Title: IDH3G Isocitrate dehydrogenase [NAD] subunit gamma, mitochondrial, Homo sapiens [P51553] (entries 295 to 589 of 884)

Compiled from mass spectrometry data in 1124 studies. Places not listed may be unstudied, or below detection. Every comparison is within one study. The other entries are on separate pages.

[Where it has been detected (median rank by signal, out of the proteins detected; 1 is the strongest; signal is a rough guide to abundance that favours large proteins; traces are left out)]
mobilized peripheral blood CD34+ cells	rank 2300 of 8300 (1 study)
NCH82 cells	rank 1300 of 2600 (1 study)
CD4+ T cells	rank 2200 of 7700 (2 studies, 2100 to 2400)
A549-hACE2 cells	rank 2100 of 6700 (1 study)
monocytes	rank 1400 of 2800 (3 studies, 1100 to 2300)
A431 cells	rank 2300 of 7900 (3 studies, 1400 to 2600)
MDA-MB-435 cells	rank 1100 of 2000 (1 study)
N/TERT-1 keratinocytes	rank 2100 of 6900 (1 study)
MCF-7 cells	rank 1800 of 5000 (25 studies, middle half 1400 to 2200)
visceral adipose tissue	rank 1200 of 2400 (2 studies, 1100 to 1300)
melanoma	rank 2200 of 7300 (3 studies, 1900 to 2500)
DKFZ-BT40 cells	rank 1900 of 5600 (1 study)
bronchial epithelial cells	rank 1700 of 4600 (2 studies, 1400 to 2100)
KG-1 cells	rank 2000 of 6000 (1 study)
U937 cells	rank 2000 of 5800 (5 studies, 1500 to 2600)
PLB-985 cells	rank 2000 of 5900 (1 study)
OE19 cells	rank 1500 of 3200 (1 study)
SK-N-SH cells (Homo sapiens with Severe acute respiratory syndrome coronavirus 2)	rank 1800 of 4600 (1 study)
PC-3 cells	rank 2100 of 6600 (8 studies, middle half 1900 to 2500)
KM12SM cells	rank 2100 of 6700 (1 study)
meibomian gland carcinoma cells	rank 1600 of 3800 (1 study)
cervical squamous cell carcinoma cells	rank 2100 of 6300 (1 study)
tumor pericytes	rank 1900 of 5600 (1 study)
alveoli	rank 970 of 1400 (1 study)
PL-21 cells	rank 2000 of 5700 (1 study)
H4 neuroglioma cells	rank 1500 of 3500 (1 study)
pericytes (Homo sapiens with Human immunodeficiency virus 1 with Severe acute respiratory syndrome coronavirus 2)	rank 2100 of 6500 (1 study)
Huh7 cells (Homo sapiens with Severe acute respiratory syndrome coronavirus 2)	rank 2000 of 5900 (2 studies, 1600 to 2400)
kidney organoids	rank 1700 of 4200 (1 study)
143B cells	rank 1800 of 4500 (1 study)
granulosa cells	rank 1700 of 4000 (4 studies, 1300 to 1900)
OCI-AML3 cells	rank 1700 of 4300 (3 studies, 1700 to 3000)
myotubes	rank 1600 of 3700 (2 studies, 1400 to 1800)
HT-1080 cells	rank 2400 of 8200 (3 studies, 1700 to 2600)
AC16 cells (Homo sapiens with Severe acute respiratory syndrome coronavirus 2)	rank 1800 of 4400 (1 study)
BT-474 cells	rank 2100 of 6100 (3 studies, 1800 to 3300)
Huh7 cells (Homo sapiens with MERS coronavirus)	rank 2200 of 6900 (1 study)
HCT116 cells	rank 2000 of 5400 (30 studies, middle half 1700 to 2300)
low-grade serous ovarian carcinoma cell lines	rank 2000 of 5500 (1 study)
pelvis	rank 2000 of 5400 (1 study)
CD8+ T cells	rank 1400 of 2600 (3 studies, 1200 to 1700)
lung tumor	rank 1900 of 4700 (5 studies, 1400 to 3900)
A549-hACE2 cells (Homo sapiens with Severe acute respiratory syndrome coronavirus 2)	rank 2200 of 6700 (1 study)
H441 cells	rank 2400 of 7600 (3 studies, 1900 to 4200)
NUGC-4 cells	rank 1300 of 2300 (1 study)
pericytes (Homo sapiens with Severe acute respiratory syndrome coronavirus 2)	rank 2200 of 6500 (1 study)
bronchial epithelial cells (Homo sapiens with Severe acute respiratory syndrome coronavirus 2)	rank 2000 of 5400 (1 study)
colorectal tumor	rank 1700 of 4000 (5 studies, 1400 to 1800)
RKO cells	rank 2100 of 5900 (7 studies, 1500 to 3800)
colon organoids	rank 2000 of 5400 (2 studies)
A549 cells	rank 2200 of 6300 (24 studies, middle half 1600 to 2800)
TEX cells	rank 2200 of 6800 (1 study)
skeletal muscle myotubes	rank 1600 of 3400 (2 studies, 1000 to 2200)
MOLT-16 cells	rank 1600 of 3400 (1 study)
induced neurons	rank 2400 of 7600 (3 studies, 2100 to 3400)
OVCAR-3 cells	rank 2600 of 8700 (2 studies, 1500 to 3600)
Mono-Mac-6 cells	rank 2100 of 6000 (1 study)
CD8+ T cell clones	rank 1500 of 2800 (1 study)
NUGC cells	rank 1300 of 2200 (1 study)
hepatic stellate cells	rank 2200 of 6400 (1 study)
anus	rank 1400 of 2600 (1 study)
patient-derived tumoroids	rank 2300 of 6600 (1 study)
LX-2 cells	rank 2400 of 7300 (2 studies, 1800 to 2900)
CCRF-CEM cells	rank 1700 of 3600 (1 study)
SW480 cells	rank 2300 of 6700 (8 studies, middle half 1900 to 2900)
kidney tubular epithelial cells	rank 2700 of 9200 (1 study)
SUM159PT cells	rank 2100 of 5600 (5 studies, 1500 to 2300)
SGBS preadipocytes	rank 1400 of 2600 (1 study)
Huh7 xenograft tumor (Homo sapiens with Mus musculus)	rank 1900 of 4400 (1 study)
lung	rank 2000 of 5300 (6 studies, 1300 to 2600)
LN-229 cells	rank 1500 of 2900 (1 study)
astrocytes (Homo sapiens with Human immunodeficiency virus 1 with Severe acute respiratory syndrome coronavirus 2)	rank 2100 of 5600 (1 study)
PEER cells	rank 1600 of 3400 (1 study)
OMM2.3 cells	rank 1600 of 3300 (1 study)
CD34+ hematopoietic stem/progenitor cells	rank 2400 of 7000 (1 study)
Caco-2 cells	rank 1900 of 4400 (4 studies, 1400 to 2600)
HBEC3-KT cells	rank 1900 of 4600 (1 study)
U1 cells (Homo sapiens with Human immunodeficiency virus 1)	rank 2300 of 6400 (1 study)
breast tumor	rank 1800 of 4100 (5 studies, 370 to 2900)
HPAF-II cells	rank 2000 of 4900 (1 study)
pancreatic tumor	rank 2600 of 8200 (2 studies, 2500 to 2700)
NCI-H1975 cells	rank 2100 of 5500 (2 studies, 1700 to 2500)
dermal lymphatic endothelial cells	rank 1900 of 4600 (1 study)
HL-60 cells	rank 2100 of 5500 (4 studies, 840 to 3700)
bronchial epithelial cells (Homo sapiens with Severe acute respiratory syndrome-related coronavirus)	rank 2100 of 5400 (1 study)
iPSC-derived midbrain dopaminergic neurons	rank 2400 of 6800 (2 studies, 1600 to 3100)
MDA-MB-468 cells	rank 2300 of 6200 (4 studies, 1900 to 3200)
kidney tubulointerstitium	rank 2400 of 6800 (1 study)
astrocytes (Homo sapiens with Severe acute respiratory syndrome coronavirus 2)	rank 2200 of 5600 (1 study)
SUP-T1 cells	rank 1600 of 3100 (1 study)
T-REx-293 cells	rank 2400 of 7100 (2 studies, 2200 to 2600)
BT40 cells	rank 2000 of 4600 (1 study)
Huh7 cells	rank 2500 of 7400 (9 studies, middle half 1600 to 2700)
A549 cells (Homo sapiens with Severe acute respiratory syndrome coronavirus 2)	rank 1800 of 4100 (4 studies, 1200 to 2900)
seminal vesicle	rank 1200 of 1800 (1 study)
22Rv1 cells	rank 2100 of 5200 (7 studies, 1100 to 2700)
P12-ICHIKAWA cells	rank 1700 of 3300 (1 study)
SQ20B cells	rank 1700 of 3200 (1 study)
N/TERT keratinocytes	rank 2000 of 4700 (1 study)
BLM cells	rank 2600 of 7700 (1 study)
HFF-1 cells (Homo sapiens with Human betaherpesvirus 5)	rank 2100 of 5100 (1 study)
OCI-AML5 cells	rank 2200 of 5900 (1 study)
foreskin fibroblasts	rank 1800 of 3900 (2 studies, 1400 to 2200)
SW620 cells	rank 2400 of 6500 (5 studies, 1300 to 3400)
SF188 cells	rank 1500 of 2800 (1 study)
SCC61 cells	rank 1700 of 3300 (1 study)
bone marrow leukemic blasts	rank 1400 of 2200 (1 study)
cancer cell lines	rank 2500 of 6900 (2 studies, 1700 to 3200)
lung microvascular endothelial cells	rank 2000 of 4600 (1 study)
neuroepithelial stem cells	rank 1700 of 3200 (1 study)
A549-ACE2 cells (Homo sapiens with Severe acute respiratory syndrome coronavirus 2)	rank 2200 of 5700 (3 studies, 2000 to 2600)
luminal progenitor cells	rank 2300 of 5800 (1 study)
BT-20 cells	rank 2300 of 6000 (2 studies, 2100 to 2500)
WPMY-1 cells	rank 1600 of 3100 (1 study)
MIA PaCa-2 cells	rank 2200 of 5600 (8 studies, middle half 2100 to 2500)
SK-N-SH cells	rank 1700 of 3300 (1 study)
nasal epithelium ALI culture (Homo sapiens with Severe acute respiratory syndrome coronavirus 2)	rank 2000 of 4300 (1 study)
HEK293A cells	rank 2000 of 4400 (1 study)
cartilage chondrocytes	rank 1700 of 3100 (1 study)
exocrine pancreas parenchyma	rank 2300 of 5900 (1 study)
SK-N-SH cells (Homo sapiens with West Nile virus)	rank 1700 of 3200 (1 study)
primary hepatocytes	rank 2200 of 5400 (2 studies, 2100 to 2300)
EOL-1 cells	rank 2300 of 5900 (1 study)
thymus	rank 1700 of 3100 (1 study)
KMS-34 cells	rank 2000 of 4700 (1 study)
brown adipocytes	rank 1700 of 3100 (1 study)
HSB-2 cells	rank 1700 of 3300 (1 study)
NCI-H23 cells	rank 2300 of 6100 (2 studies, 2200 to 2500)
H1944 cells	rank 1600 of 2700 (1 study)
Caco-2 cells (Homo sapiens with Severe acute respiratory syndrome coronavirus 2)	rank 2200 of 5100 (4 studies, 1800 to 3200)
SK-N-BE(2) cells (Homo sapiens with Human alphaherpesvirus 3)	rank 2300 of 5600 (1 study)
GP2d cells	rank 2400 of 6200 (1 study)
skin	rank 2000 of 4200 (6 studies, 1900 to 2300)
AsPC-1 cells	rank 2200 of 5300 (2 studies, 1900 to 2500)
VL-17A cells	rank 2400 of 6100 (1 study)
pancreatic cancer cell lines	rank 1800 of 3500 (1 study)
MCF7-TR cells	rank 1700 of 3100 (1 study)
C3A cells	rank 1800 of 3400 (1 study)
ME-1 cells	rank 2300 of 5800 (1 study)
H460 cells	rank 2100 of 4800 (2 studies, 1300 to 3000)
esophagus	rank 2300 of 5800 (3 studies, 1100 to 2400)
astrocytes	rank 2100 of 4800 (2 studies, 2100 to 2200)
urothelial tumor cells	rank 1900 of 3700 (1 study)
H226 cells	rank 1700 of 3100 (1 study)
platelets	rank 1800 of 3500 (3 studies, 1700 to 2600)
MV4-11 cells	rank 2400 of 6300 (6 studies, 1400 to 3200)
cytotrophoblast progenitor cells	rank 1700 of 2900 (1 study)
BT-549 cells	rank 2600 of 7200 (2 studies, 1900 to 3300)
NB1 cells	rank 2800 of 8300 (2 studies, 2300 to 3400)
skull	rank 2000 of 4200 (2 studies, 1800 to 2200)
dermal fibroblasts	rank 2300 of 5700 (8 studies, middle half 1800 to 2800)
HepG2 cells	rank 2600 of 7000 (16 studies, middle half 2500 to 3100)
DLD-1 cells	rank 2000 of 4200 (8 studies, middle half 1800 to 2500)
keratinocytes	rank 2000 of 4100 (6 studies, 1300 to 3000)
pancreatic neuroendocrine neoplasm	rank 2600 of 7000 (1 study)
articular chondrocytes	rank 2700 of 7200 (1 study)
nasal epithelium ALI culture	rank 2100 of 4300 (1 study)
Tig120 fibroblasts	rank 1800 of 3500 (1 study)
UPMM2 cells	rank 1700 of 3000 (1 study)
KG-1a cells	rank 2400 of 6000 (1 study)
SK-OV-3 cells	rank 2000 of 3900 (2 studies, 1600 to 2400)
HUVEC	rank 2600 of 6500 (5 studies, 1500 to 3600)
HaCaT cells (Homo sapiens with Human alphaherpesvirus 1)	rank 2400 of 5800 (1 study)
MM6 cells	rank 2400 of 5900 (1 study)
neurons	rank 2400 of 5800 (1 study)
meninges	rank 1700 of 2800 (2 studies, 1300 to 2000)
vertebra	rank 2400 of 5700 (1 study)
cortical organoids	rank 2200 of 4900 (4 studies, 2100 to 2700)
pancreatic stroma	rank 2300 of 5300 (1 study)
ALL-SIL cells	rank 1800 of 3300 (1 study)
HMEC-1 cells	rank 1800 of 3300 (1 study)
CuFi-5 cells	rank 1900 of 3700 (1 study)
liver	rank 2200 of 4900 (15 studies, middle half 1800 to 2600)
SK-N-SH cells (Homo sapiens with Japanese encephalitis virus)	rank 1800 of 3200 (1 study)
HBLAK cells	rank 1600 of 2400 (1 study)
HepAD38 cells	rank 2100 of 4400 (1 study)
A549-ACE2 cells	rank 2400 of 5700 (3 studies, 1900 to 2500)
Hs 578T cells	rank 2500 of 5800 (1 study)
U2OS cells	rank 2300 of 5200 (18 studies, middle half 1700 to 3200)
MDA-MB-231 cells	rank 2200 of 4800 (26 studies, middle half 1700 to 2700)
A549-ACE2 cells (Homo sapiens with Severe acute respiratory syndrome-related coronavirus)	rank 2400 of 5700 (1 study)
small airway	rank 1700 of 2600 (1 study)
SKOV3-IP1 cells	rank 2600 of 6300 (1 study)
H1299 cells	rank 2800 of 7300 (3 studies, 1700 to 5000)
skull bone marrow	rank 2100 of 4300 (1 study)
bile duct	rank 2200 of 4600 (1 study)
WM239A cells	rank 2800 of 7200 (1 study)
Caki-1 cells	rank 1900 of 3400 (1 study)
naive pluripotent stem cells	rank 2100 of 4300 (1 study)
iPSC-derived cardiac cells	rank 2700 of 6800 (1 study)
ReN-derived astrocytes	rank 1600 of 2300 (1 study)
SW1990 cells	rank 2700 of 7000 (1 study)
Hep3B2.1-7 cells	rank 2700 of 6600 (1 study)
iPSC-derived myoblasts	rank 2500 of 5700 (1 study)
KM12 cells	rank 2400 of 5500 (2 studies, 1800 to 3100)
colorectal adenoma	rank 2400 of 5200 (2 studies, 1500 to 3200)
MDA-MB-231-LM2 cells	rank 2500 of 5600 (1 study)
LS174T cells	rank 2300 of 4700 (2 studies, 2100 to 2400)
dental pulp stem cells	rank 2200 of 4400 (1 study)
SCaBER cells	rank 2400 of 5400 (1 study)
CD34+ bone marrow cells	rank 2100 of 4100 (1 study)
adrenal medulla	rank 1600 of 2400 (1 study)
trophoblast stem cells	rank 2400 of 5200 (2 studies, 2200 to 2600)
KCNR cells	rank 3100 of 8700 (1 study)
ERα-CALUX cells	rank 2300 of 4700 (1 study)
endothelial colony forming cells	rank 3000 of 8300 (1 study)
A549 cells (Homo sapiens with Influenza B virus)	rank 2400 of 5300 (1 study)
2102Ep cells	rank 1900 of 3200 (1 study)
diffuse intrinsic pontine glioma cells	rank 1900 of 3300 (1 study)
HGEK-16 gingival keratinocytes (Homo sapiens with Aggregatibacter aphrophilus)	rank 1900 of 3300 (1 study)
HFFF-TERT fibroblasts (Homo sapiens with Human betaherpesvirus 5)	rank 3000 of 7800 (1 study)
stratum corneum	rank 2000 of 3500 (1 study)
SNU-C5 cells (Homo sapiens with Escherichia coli)	rank 3200 of 9100 (1 study)
SK-MEL-147 cells	rank 3000 of 8000 (1 study)
cardiac endothelial cells	rank 3100 of 8400 (1 study)
SNU-423 cells	rank 2700 of 6600 (1 study)
hTERT RPE-1 cells	rank 2800 of 7100 (3 studies, 2100 to 3500)
T47D cells	rank 2600 of 5700 (4 studies, 1700 to 2900)
bone marrow mesenchymal stromal cells	rank 2400 of 4800 (2 studies, 1900 to 2800)
mitral valve	rank 1800 of 3000 (1 study)
pancreatic stellate cells	rank 2200 of 4200 (1 study)
medulloblastoma tumor	rank 3100 of 8300 (1 study)
adipose-derived stem cells	rank 1900 of 3100 (1 study)
HMC3 cells	rank 3100 of 8100 (2 studies, 2600 to 3600)
medulloblastoma	rank 3000 of 7700 (2 studies, 3000 to 3100)
ovarian clear cell carcinoma cells	rank 2700 of 6100 (1 study)
aortic endothelial cells	rank 2700 of 6100 (2 studies, 2300 to 3100)
CHME3 cells	rank 2100 of 3800 (1 study)
HFF-1 cells	rank 2500 of 5400 (3 studies, 1500 to 3400)
liver endothelial cells	rank 3200 of 8400 (1 study)
urothelial cells	rank 3000 of 7500 (1 study)
SNU-C5 cells	rank 3100 of 8000 (1 study)
JeKo-1 cells	rank 2600 of 5500 (1 study)
RS4;11 cells	rank 2600 of 5800 (1 study)
HPDE cells	rank 1700 of 2500 (1 study)
cancer-associated fibroblasts	rank 2800 of 6700 (2 studies, 2600 to 3100)
MOLM-13 cells	rank 2600 of 5800 (3 studies, 2500 to 3100)
brain microvascular endothelial cells	rank 2500 of 5100 (4 studies, 2100 to 3900)
LOUCY cells	rank 2100 of 3600 (1 study)
induced regulatory T cells	rank 2000 of 3500 (1 study)
HFFF-TERT fibroblasts (Homo sapiens with human cytomegalovirus)	rank 3000 of 7300 (1 study)
NCI-H1568 cells	rank 2900 of 7200 (1 study)
urothelial cells (Homo sapiens with BK polyomavirus)	rank 3000 of 7500 (1 study)
Ewing sarcoma cells	rank 3000 of 7300 (1 study)
NCI-H838 cells	rank 2000 of 3100 (1 study)
A549 cells (Homo sapiens with Human adenovirus C serotype 5)	rank 2600 of 5600 (1 study)
iPSC-derived retinal pigment epithelium	rank 3000 of 7600 (1 study)
MCF7 and T47D cells	rank 3000 of 7400 (1 study)
fibroblasts (Homo sapiens with Human betaherpesvirus 5)	rank 2900 of 6900 (1 study)
MAST109 cells	rank 3300 of 8700 (1 study)
SH-SY5Y cells	rank 3100 of 7500 (12 studies, middle half 2500 to 3600)
HGEK-16 gingival keratinocytes (Homo sapiens with Aggregatibacter aphrophilus with Aggregatibacter actinomycetemcomitans)	rank 2000 of 3300 (1 study)
peripheral blood mononuclear cells	rank 2700 of 5700 (4 studies, 1100 to 3500)
hepatocytes	rank 2300 of 4300 (6 studies, 1600 to 2800)
mesenchymal stem cells	rank 2400 of 4800 (4 studies, 1600 to 3000)
JSQ-3 cells	rank 2000 of 3300 (1 study)
3D bone model	rank 2000 of 3300 (1 study)
HLE-B3 cells	rank 2400 of 4600 (1 study)
HPNE cells	rank 2500 of 4900 (1 study)
A-498 cells	rank 3100 of 7400 (1 study)
brain endothelial cells	rank 3300 of 8500 (1 study)
urothelial tumoroids	rank 2200 of 3800 (1 study)
renal proximal tubular epithelial cells	rank 3100 of 7500 (1 study)
RD cells (Homo sapiens with Enterovirus A71)	rank 1800 of 2600 (1 study)
Hs 766T cells	rank 1900 of 2700 (1 study)
lung endothelial cells	rank 3300 of 8500 (1 study)
iPSC-derived neurons	rank 3000 of 6900 (5 studies, 1900 to 5000)
iPSC-derived dopaminergic neurons	rank 3400 of 8800 (1 study)
renal proximal tubular epithelial cells (Homo sapiens with BK polyomavirus)	rank 3100 of 7500 (1 study)
RC-K8 cells	rank 3200 of 7800 (1 study)
SCC13 cells	rank 2400 of 4400 (1 study)
RD cells	rank 3200 of 7700 (2 studies, 2200 to 4200)
HGEK-16 gingival keratinocytes	rank 2000 of 3100 (1 study)
PNT1A cells	rank 2600 of 5300 (1 study)
A375R cells	rank 2700 of 5600 (1 study)
SK-N-BE(2) cells	rank 2900 of 6600 (2 studies, 2200 to 3700)
Ewing sarcoma xenograft tumors (Homo sapiens with Mus musculus)	rank 2700 of 5600 (1 study)
WaGa cells (Homo sapiens with Merkel cell polyomavirus)	rank 2400 of 4200 (1 study)
HEL92.1.7 cells	rank 2800 of 5800 (1 study)
macrophages	rank 2200 of 3600 (2 studies, 2100 to 2300)
EBC-1 cells	rank 3100 of 7100 (1 study)
RPE1 cells	rank 2500 of 4600 (3 studies, 1700 to 2600)
mammary xenograft tumor (Homo sapiens with Mus musculus)	rank 3300 of 8100 (1 study)
1BR3-hTERT cells	rank 3200 of 7400 (1 study)
Mast97 cells	rank 3500 of 8700 (1 study)
hCMEC/D3 cells	rank 2800 of 5500 (2 studies, 1700 to 3800)
pancreatic duct-like organoids	rank 2700 of 5200 (2 studies, 2600 to 2700)
LM2 cells	rank 3200 of 7400 (1 study)
jejunal mucosa	rank 3000 of 6400 (1 study)
cerebral organoids	rank 2900 of 6100 (5 studies, 1100 to 4500)
iPSC-derived macrophages	rank 2500 of 4500 (4 studies, 1000 to 3400)
MelJuSo cells	rank 2700 of 5000 (2 studies, 1700 to 3700)
H1975 cells	rank 2100 of 3000 (1 study)
oral squamous cell carcinoma	rank 2500 of 4600 (1 study)
HGEK-16 gingival keratinocytes (Homo sapiens with Aggregatibacter actinomycetemcomitans)	rank 2200 of 3300 (1 study)